Vitis vinifera fructokinase (VIT_05s0102g00710)

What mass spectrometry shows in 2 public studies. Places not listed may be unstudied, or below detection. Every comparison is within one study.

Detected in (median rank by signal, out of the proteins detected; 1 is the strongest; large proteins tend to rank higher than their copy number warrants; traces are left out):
• leaf petiole (Vitis vinifera with Grapevine red blotch virus) — #440 of 4000 (1 study)
• young leaf (Vitis vinifera with Grapevine red blotch virus) — #430 of 2400 (1 study)
• leaf petiole — #550 of 3900 (1 study)
• young leaf — #760 of 2400 (1 study)
• leaf (Vitis vinifera with Grapevine red blotch virus) — #1300 of 3000 (1 study)
• leaf — #1400 of 2900 (1 study)

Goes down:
• veraison vs pre-veraison — berry mesocarp of Niagara Rosada grapevine — 30× (n=3)
• post-veraison vs pre-veraison — berry mesocarp of Niagara Rosada grapevine — 32× (n=3)